## Metabolites of Escherichia coli BW25113 grown on glucose in minimal medium

Escherichia coli BW25113, a K-12 laboratory strain, was adapted to and grown on M9 minimal medium with glucose as the only carbon source, then harvested in mid-log phase. Cells were quenched and washed with ice-cold buffer, extracted in methanol–water, chemically derivatized and measured by targeted GC-MS. These glucose-grown cells serve as the reference for comparison with cells grown on sulfoquinovose, the sulfonated sugar of plant sulfolipids that some E. coli strains break down by a dedicated sulfoglycolytic pathway.

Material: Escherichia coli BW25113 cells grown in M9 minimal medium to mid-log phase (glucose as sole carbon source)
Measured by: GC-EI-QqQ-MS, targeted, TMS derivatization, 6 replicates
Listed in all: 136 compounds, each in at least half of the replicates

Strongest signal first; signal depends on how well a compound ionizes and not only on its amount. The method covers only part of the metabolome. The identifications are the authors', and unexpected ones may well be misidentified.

rank	compound
1	Pyroglutamic acid
2	Putrescine
3	Carbamoylaspartic acid
4	Leucine
5	Valine
6	N-Acetylputrescine
7	Urea
8	Glycerol 3-phosphate
9	Glycine
10	Palmitic acid
11	Orotic acid
12	Uracil
13	Stearic acid
14	Fumaric acid
15	Tyrosine
16	Lactic acid
17	Succinic acid
18	Proline
19	GABA
20	Nicotinamide
21	Isoleucine
22	Threonine
23	Serine
24	Glycerol
25	Phenylalanine
26	Thymine
27	Benzoic acid
28	Dihydroorotic acid
29	Glutathione
30	Palmitoleic acid
31	Trehalose
32	Dimethylglycine
33	Elaidic acid
34	Pyruvic acid
35	Ethanolamine
36	N-Acetylaspartic acid
37	Cytosine
38	Lysine
39	Myristic acid
40	3-Hydroxybutyric acid
41	Glycolic acid
42	Nonanoic acid
43	Acetoacetic acid
44	Sucrose
45	Cysteine
46	2-Oxoglutaric acid
47	Caproic acid
48	2-Glycerophosphoric acid
49	Asparagine
50	3-Phosphoglyceric acid
51	D-2-Aminobutyric acid
52	Methionine
53	Maltose
54	Adenosine
55	beta-Alanine
56	Malic acid
57	Lauric acid
58	Nicotinic acid
59	Glucose 6-phosphate
60	Glyceric acid
61	Glucose
62	Glutamic acid gamma-methyl ester
63	2-Hydroxyglutaric acid
64	Galactose
65	Capric acid
66	Psicose
67	Pantothenic acid
68	Itaconic acid
69	Caprylic acid
70	Oleic acid
71	Ribose 5-phosphate
72	Xanthine
73	Octadecanol
74	Heptadecanoic acid
75	Oxalic acid
76	Ornithine
77	Homocysteine
78	Ribose
79	3-Hydroxyisovaleric acid
80	3-Hydroxyisobutyric acid
81	Tagatose
82	Maleic acid
83	MG O-18:0
84	Phosphoenolpyruvic acid
85	1-Hexadecanol
86	Azelaic acid
87	Xylulose
88	Arginine
89	2-Aminopimelic acid
90	Aspartic acid
91	Phenyllactic acid
92	Citric acid
93	2-Hydroxybutyric acid
94	N-Acetylserine
95	Gluconolactone
96	Citramalic acid
97	Sorbose
98	N-Acetylmannosamine
99	Adipic acid
100	Ribulose
101	2-Oxobutanoic acid
102	2-Phosphoglyceric acid
103	Tryptamine
104	Sorbitol
105	Suberic acid
106	Linoleic acid
107	Glutaric acid
108	myo-Inositol
109	Mannitol
110	Rhamnose
111	2-Hydroxyisobutyric acid
112	Pyrogallol
113	Ketoleucine
114	Homoserine
115	Phosphoethanolamine
116	Hydroquinone
117	N-Acetylglucosamine
118	2-Hydroxy-3-methylbutyric acid
119	5-Aminopentanoic acid
120	2-Deoxyglucose
121	Catechol
122	Methylsuccinic acid
123	Cysteinesulfinic acid
124	Sedoheptulose 7-phosphate
125	Arabitol
126	Pimelic acid
127	N-Acetylglutamine
128	2-Oxoisovaleric acid
129	Sebacic acid
130	2-Isopropylmalic acid
131	Erythritol
132	Phenylpyruvic acid
133	cis-Aconitic acid
134	Gluconic acid
135	Dihydroxyacetone
136	Glyceraldehyde 3-phosphate

The polyamine putrescine and its acetylated form rank high, as do carbamoylaspartic acid and orotic acid, early intermediates of de novo pyrimidine synthesis. Pyroglutamic acid in GC-MS data can arise partly from cyclization of glutamine and glutamate during sample handling and derivatization, so its rank does not necessarily reflect its own cellular level.